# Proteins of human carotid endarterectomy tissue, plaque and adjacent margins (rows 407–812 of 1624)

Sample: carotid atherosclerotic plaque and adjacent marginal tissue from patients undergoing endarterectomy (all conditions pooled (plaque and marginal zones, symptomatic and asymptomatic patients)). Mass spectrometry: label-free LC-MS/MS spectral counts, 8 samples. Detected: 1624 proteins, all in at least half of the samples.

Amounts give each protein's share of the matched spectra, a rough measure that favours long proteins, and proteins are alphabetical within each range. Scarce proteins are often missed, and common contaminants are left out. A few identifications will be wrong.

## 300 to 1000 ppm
• AARS1
• ABHD14B
• ABI3BP
• ACADVL
• ACAN
• ACAT1
• ACLY
• ACTR1A
• AGT
• AHSG
• AK2
• AKR1B1
• AKR1C3
• AKR7A2
• ALCAM
• AMBP
• ANXA3
• ANXA7
• AP1B1
• AP2A1
• APEH
• APEX1
• APMAP
• APOC1
• APOC2
• APOC3
• ARCN1
• ARF1
• ARHGDIA
• ARHGDIB
• ARPC1B
• ARPC4
• ARPC5
• ASAH1
• ATP1B3
• ATP2B4
• ATP5PB
• ATP5PO
• ATP6V1A
• ATP6V1B2
• BAG3
• BASP1
• BCAM
• BLVRA
• C1QB
• C1QC
• C4BPA
• C6
• C8A
• C8B
• CAB39
• CAMK2D
• CAP2
• CAPNS1
• CAPZA1
• CAPZB
• CAST
• CAV1
• CAVIN3
• CCT7
• CD14
• CD44
• CD9
• CDC42
• CFL2
• CHMP4B
• CLTB
• CMPK1
• COL15A1
• COL1A1
• COPA
• COPB1
• CORO1A
• CORO1B
• COTL1
• COX4I1
• CPB2
• CPPED1
• CS
• CSTB
• CTNNA1
• CTSZ
• CYB5R1
• CYCS
• CYFIP1
• DBI
• DDAH2
• DDOST
• DDX17
• DDX39B
• DES
• DLD
• DLST
• DNM2
• DSTN
• DUSP3
• DYNC1I2
• DYNC1LI2
• EDIL3
• EEF1B2
• EFHD1
• EIF5A
• EPB41L2
• EPHX1
• EPRS1
• ERO1A
• ERP29
• ERP44
• ESYT2
• ETFA
• ETFB
• EZR
• FABP3
• FBLIM1
• FBLN5
• FCGBP
• FH
• FHL1
• FLII
• FMOD
• FTL
• GAA
• GATD3
• GBE1
• GET3
• GJA1
• GLO1
• GLOD4
• GNAQ
• GNAS
• GNB2
• GNG12
• GPC4
• GRB2
• GRHPR
• GSR
• GSTM3
• GSTT1
• H1-4
• H2AC4/H2AC1
• H2BC5
• HADH
• HAGH
• HAPLN1
• HCLS1
• HDGF
• HDLBP
• HEBP1
• HINT1
• HLA-DRA
• HLA-DRB1
• HNRNPA1
• HNRNPA3
• HNRNPC
• HNRNPD
• HNRNPDL
• HNRNPH1
• HNRNPL
• HNRNPM
• HNRNPR
• HNRNPU
• HRAS
• HSPA2
• HSPE1
• HTRA1
• IGFALS
• IGFBP7
• ILF3
• IRAG1
• ITGA3
• ITGA7
• ITGB2
• ITGB3
• ITGB5
• KANK2
• KCTD12
• KHSRP
• KLC1
• KLKB1
• KRT18
• LAMA5
• LAMB2
• LAMC1
• LAMP1
• LDB3
• LGALS3
• LMAN1
• LMAN2
• LMNB1
• LMNB2
• LRG1
• LRRC59
• LRRFIP1
• LSP1
• LTBP1
• LYZ
• MAPRE1
• MARCKS
• ME1
• MFAP4
• MIF
• MPO
• MT-CO2
• MTDH
• MTPN
• MYL12A
• NAGK
• NAMPT
• NAP1L4
• NAPA
• NDRG1
• NIBAN2
• NNMT
• NPM1
• NSFL1C
• NT5E
• OMD
• ORM2
• OTUB1
• PA2G4
• PACSIN2
• PAFAH1B1
• PARK7
• PAWR
• PCMT1
• PCOLCE
• PCYOX1
• PDLIM4
• PEA15
• PFKL
• PFKP
• PGD
• PGLS
• PGM2
• PGRMC1
• PHB2
• PHGDH
• PICALM
• PITPNB
• PLCD1
• PLXDC2
• PPP1CB
• PRDX4
• PRDX5
• PRKAR1A
• PROS1
• PSAP
• PSMA2
• PSMA3
• PSMA4
• PSMA5
• PSMA6
• PSMB4
• PSMB7
• PSMC2
• PSMC6
• PSMD13
• PSMD2
• PSME2
• RAB10
• RAB14
• RAB2A
• RAB5C
• RAB6A
• RAC1
• RACK1
• RAD23B
• RAN
• RAP1B
• RHOA
• RHOG
• RNH1
• RPL10A
• RPL12
• RPL18
• RPL23A
• RPL3
• RPL4
• RPL5
• RPL7
• RPL7A
• RPLP0
• RPLP2
• RPN2
• RPS15A
• RPS16
• RPS18
• RPS19
• RPS2
• RPS28
• RPS4X
• RPS7
• RPS9
• RPSA
• RRBP1
• RTCB
• RTN4
• S100A11
• S100A13
• S100A6
• S100A8
• SAMHD1
• SARS1
• SBDS
• SCARB2
• SCP2
• SDHA
• SDHB
• SEC22B
• SEC31A
• SEPTIN10
• SEPTIN8
• SEPTIN9
• SERPINA4
• SERPINA5
• SERPINB1
• SERPINB6
• SERPINF2
• SFPQ
• SH3BGRL
• SH3GLB1
• SKP1
• SLC25A24
• SLC25A3
• SNCG
• SNX18
• SNX3
• SNX5
• SNX6
• SORBS3
• SRI
• SSBP1
• SSR4
• ST13
• STAT1
• STOM
• STRAP
• SYNPO
• TBCA
• TBCB
• TCP1
• TGFB1I1
• TGM2
• TLN2
• TMED10
• TOR1AIP1
• TRIM28
• TSN
• TUBB4B
• TUBB6
• TXNRD1
• UBE2N
• UBE2V2
• UGGT1
• UQCRC1
• UQCRC2
• USO1
• USP14
• VDAC1
• VDAC2
• WARS1
• YWHAG
• YWHAH
• YWHAQ

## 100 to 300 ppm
• ADGRE5
• AP2M1
• APRT
• CFD
• COPG1
• CYRIB
• DARS1
• F9
• FBP1
• FKBP3
• HEBP2
• HEXA
• HNRNPH3
• HSD17B10
• IPO5
• ITGAX
• LTF
• MAPK3
• MMP12
• PDHB
• PDLIM2
• PPA2
• PSMD1
• RAB23
• RAB5B
• RBMX
• RFTN1
• RPL15
• RTRAF
• SAA4
• SAR1A
• SGCD
• SLC25A6
• SNCA
• SND1
• SNTB2
• SNX1
• TUBB2A
• UCHL1
• UFM1
• VARS1
• VPS29